SLURP2, Secreted Ly-6/uPAR domain-containing protein 2, Homo sapiens [P0DP57]

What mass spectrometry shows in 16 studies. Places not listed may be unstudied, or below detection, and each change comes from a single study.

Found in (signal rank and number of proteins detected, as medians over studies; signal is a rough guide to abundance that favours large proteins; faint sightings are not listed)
- stratum corneum  rank 720 of 3500 (1 study)
- saliva  rank 450 of 1000 (2 studies, 360 to 540)
- head and neck squamous cell carcinoma tumor  rank 1900 of 9200 (1 study)
- amniotic fluid  rank 840 of 1800 (1 study)
- skin  rank 1600 of 3400 (3 studies, 140 to 1900)
- HaCaT cells  rank 2500 of 3900 (1 study)
- esophagus  rank 3200 of 6000 (1 study)

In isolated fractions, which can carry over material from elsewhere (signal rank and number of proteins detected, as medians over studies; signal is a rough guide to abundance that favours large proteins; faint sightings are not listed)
- HaCaT cells, culture medium  rank 84 of 1300 (1 study)
- urine, extracellular vesicles  rank 210 of 1700 (4 studies, 160 to 380)

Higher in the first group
- abrocitinib 4 weeks vs before treatment, lesional skin, in skin tape strips from adults with moderate-to-severe atopic dermatitis, abrocitinib arm: 2.1× (n=11)
- recipients 1 year after transplantation vs donors before transplantation, in urine of people in living kidney transplantation: 3.3× (n=4)

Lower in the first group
- 2 days after wounding vs 1 day after wounding, in full-thickness skin biopsies from leg wounds of healthy older adults: 1.3× (n=14)

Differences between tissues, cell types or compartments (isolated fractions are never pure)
- immortalized HCMEC/D3 cells vs primary HBMVEC, in Homo sapiens: 7.7× lower (n=3)